== Rabggta, Geranylgeranyl transferase type-2 subunit alpha, Rattus norvegicus ==

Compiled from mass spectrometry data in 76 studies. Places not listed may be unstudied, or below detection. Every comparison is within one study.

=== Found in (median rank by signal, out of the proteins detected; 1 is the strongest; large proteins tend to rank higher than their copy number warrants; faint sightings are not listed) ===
  bone marrow mesenchymal stromal cells; #740 of 7300 (1 study)
  lateral septum; #640 of 3800 (1 study)
  neurointermediate lobe of pituitary; #1100 of 7400 (2 studies, 960 to 1200)
  visual cortex; #570 of 1900 (1 study)
  medial amygdala; #990 of 4500 (1 study)
  medial prefrontal cortex; #1000 of 4500 (1 study)
  left atrium; #1200 of 5600 (1 study)
  right atrium; #1200 of 5700 (1 study)
  hippocampus; #1100 of 4400 (9 studies, middle half 910 to 1300)
  oligodendrocyte precursor cells; #950 of 3400 (1 study)
  right ventricle; #1200 of 5300 (1 study)
  left ventricle; #1200 of 5400 (1 study)
  trigeminal ganglion; #1200 of 4800 (1 study)
  nucleus accumbens; #1400 of 5900 (2 studies, 870 to 1900)
  frontal cortex; #1400 of 5800 (2 studies, 880 to 1900)
  PC12 cells; #1100 of 3600 (3 studies, 1100 to 2000)
  plantaris muscle; #630 of 1100 (1 study)
  cerebellar white matter; #1300 of 4900 (1 study)
  brain; #1100 of 3000 (8 studies, middle half 970 to 1900)
  primitive heart tube; #1800 of 7100 (1 study)
  skeletal muscle; #1100 of 2600 (2 studies, 860 to 1300)
  heart; #1400 of 4300 (8 studies, middle half 1300 to 1600)
  muscle; #830 of 1400 (1 study)
  neocortex; #1200 of 3300 (1 study)
  heart ventricle; #1000 of 2100 (1 study)
  spinal cord; #1600 of 5500 (4 studies, 1200 to 2000)
  kidney; #1600 of 5100 (5 studies, 1400 to 2800)
  cortical neurons; #1500 of 4700 (1 study)
  cerebellum molecular layer; #1800 of 5100 (1 study)
  liver; #1500 of 3400 (11 studies, middle half 1300 to 1900)
  cardiomyocytes; #1800 of 4200 (2 studies, 1600 to 1900)
  heart primordium; #2300 of 7200 (1 study)
  heart left ventricle; #1600 of 3300 (4 studies, 820 to 2200)
  INS-1 832/13 cells; #1600 of 3200 (1 study)
  NR8383 cells; #2500 of 6000 (1 study)
  Sertoli cells; #2200 of 4400 (1 study)
  astrocytes; #2100 of 3700 (1 study)
  spleen; #1800 of 2600 (1 study)
  prostate; #2200 of 3900 (1 study)
  thymus; #2200 of 3800 (1 study)
  spermatids; #2400 of 4200 (1 study)
  spermatocytes; #2500 of 4300 (1 study)
  cerebral cortex; #2300 of 3900 (1 study)
  kidney tubules; #3100 of 5900 (1 study)
  cultured neuronal cells; #3400 of 6300 (1 study)
  testis; #2900 of 4200 (2 studies, 2000 to 3900)
  INS-1E cells; #4800 of 10000 (1 study)
  lung; #3500 of 5100 (3 studies, 1800 to 3600)

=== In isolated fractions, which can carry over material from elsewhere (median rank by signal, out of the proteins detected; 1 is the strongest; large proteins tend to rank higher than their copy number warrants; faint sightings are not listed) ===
  frontal cortex, synaptosomes; #1000 of 6700 (1 study)
  cultured neurons, membranes; #700 of 2300 (1 study)

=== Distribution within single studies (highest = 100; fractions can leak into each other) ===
  brain 100, skeletal muscle 97, liver 48, heart 42, down to testis 21
  skeletal muscle 100, kidney 44, lung 24, testis 22
  fractions of INS-1E cells: cytoplasm 100, whole 37, membranes 4, nucleus 3

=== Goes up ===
  7-day myotubes vs undifferentiated myoblasts — membrane-enriched fraction of rat L6 myoblast cell line differentiated into myotubes — 1.6-fold (n=3)
  ATG5 knockout vs wild type — rat PC12 cells (total cell lysate) — 1.7-fold (n=3)

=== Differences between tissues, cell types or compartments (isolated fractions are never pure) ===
  defect callus with scaffold vs contralateral bone, diabetic rats, 21 days — femoral bone tissue of rats — 1.4-fold lower (n=4)
  cytoplasm vs total lysate — Rattus norvegicus INS-1E cells — 2.1-fold higher (n=3)
  membrane fraction vs total lysate — Rattus norvegicus INS-1E cells — 13-fold lower (n=3)
  nucleus vs total lysate — Rattus norvegicus INS-1E cells — 14-fold lower (n=3)
  liver vs brain — Rattus norvegicus — 2.2-fold lower (n=8, technical repeats)
  lung vs kidney — Rattus norvegicus — 1.9-fold lower (n=4)
  skeletal muscle vs liver, both fresh frozen — Rattus norvegicus — 2.2-fold higher (n=4)
  skeletal muscle vs heart — Rattus norvegicus — 2.7-fold higher (n=8, technical repeats)
  leg muscle vs kidney — Rattus norvegicus — 2.4-fold higher (n=4)
  testis vs kidney — Rattus norvegicus — 2-fold lower (n=4)